MePC 32:4

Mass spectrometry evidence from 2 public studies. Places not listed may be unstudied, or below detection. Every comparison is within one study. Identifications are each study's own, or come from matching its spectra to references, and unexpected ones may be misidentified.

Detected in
- MIA PaCa-2 cells (Homo sapiens)  1 study
- CD8+ T cells (Mus musculus)  1 study

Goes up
- phosphoethanolamine (1 day) vs control medium, in activated OT-I CD8+ T cells from mice expanded in culture: 2.1x (n=5)
- phosphoethanolamine (3 days) vs control medium, in activated OT-I CD8+ T cells from mice expanded in culture: 2x (n=5)
- phosphoethanolamine (5 days) vs control medium, in activated OT-I CD8+ T cells from mice expanded in culture: 2x (n=5)